# yihX (Alpha-D-glucose 1-phosphate phosphatase YihX) in Escherichia coli

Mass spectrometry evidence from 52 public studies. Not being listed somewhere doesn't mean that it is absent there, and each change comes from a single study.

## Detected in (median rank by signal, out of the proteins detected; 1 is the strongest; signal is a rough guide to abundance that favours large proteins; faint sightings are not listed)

biofilm; no. 640 of 2100 (2 studies, 630 to 650)
cultured cells (Escherichia coli with Escherichia phage hildybeyeler); no. 820 of 2400 (1 study)
adhered cells; no. 620 of 1000 (1 study)
cultured cells; no. 880 of 1900 (45 studies, middle half 710 to 1100)
cultured cells (Escherichia coli with Escherichia virus T7); no. 1200 of 2700 (1 study)
cultured cells (Escherichia coli with Eggerthella lenta); no. 820 of 1300 (1 study)
cultured cells (Escherichia coli with Piromyces finnis); no. 1100 of 1600 (1 study)

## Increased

Escherichia coli BW25113 total proteome | combined ettA, uup, yheS and ybiT deletion vs wild type | 1.6x (n=2)
Escherichia coli K-12 DH5α cells grown in M9LB medium | early stationary phase vs exponential phase | 1.4x (n=3)

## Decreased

Escherichia coli W3110 Δrha cells carrying a rhamnose-inducible expression vector, grown in LB | periplasmic hGH production (DsbA signal peptide) vs empty vector | 1.6x (n=3)
Escherichia coli W3110 Δrha cells carrying a rhamnose-inducible expression vector, grown in LB | periplasmic hGH production (OmpA signal peptide) vs empty vector | 2.1x (n=3)
Escherichia coli K-12 MG1655 cells grown in Gutnick minimal medium and nitrogen-starved for 24 h | sdsR deletion vs wild type | 1.4x (n=3)
Escherichia coli ATCC 25922 grown to early stationary phase in Mueller-Hinton broth | nitroxoline-resistant mutant M10 vs wild type | 1.9x (n=4)
Escherichia coli K-12 MG1655 cultures | lon E240K suppressor vs rnpA49 parent, both at 30 C | 1.4x (n=2)
Escherichia coli K-12 MG1655 cultures | lon E240K suppressor vs rnpA49 parent, both at 40 C | 1.4x (n=2)
Escherichia coli ATCC 25922 cells grown in LB to early stationary phase | corramycin (0.125x MIC) vs DMSO | 2.1x (n=4)